RAB9A, member RAS oncogene family (RAB9A) in Sus scrofa [F1SRI1]

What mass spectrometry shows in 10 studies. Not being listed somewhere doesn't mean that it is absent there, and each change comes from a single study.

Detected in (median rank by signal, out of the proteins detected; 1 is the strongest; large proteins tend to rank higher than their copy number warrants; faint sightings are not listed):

proximal colon [#1300 of 3500 (1 study)]
pancreatic ductal organoids [#2300 of 8300 (1 study)]
pituitary gland [#2300 of 6400 (1 study)]
distal colon [#1600 of 3200 (1 study)]
anterior pituitary cells [#2400 of 6400 (1 study)]
ileum [#1700 of 3300 (1 study)]
pancreas [#2400 of 6500 (2 studies, 2300 to 2600)]
cecum [#2000 of 3500 (1 study)]
caudate nucleus [#2400 of 5100 (1 study)]
jejunum [#2100 of 3500 (1 study)]
kidney [#2200 of 3300 (1 study)]
cerebral cortex [#2600 of 4600 (1 study)]
lung [#3400 of 6100 (1 study)]
endometrium [#3100 of 5100 (1 study)]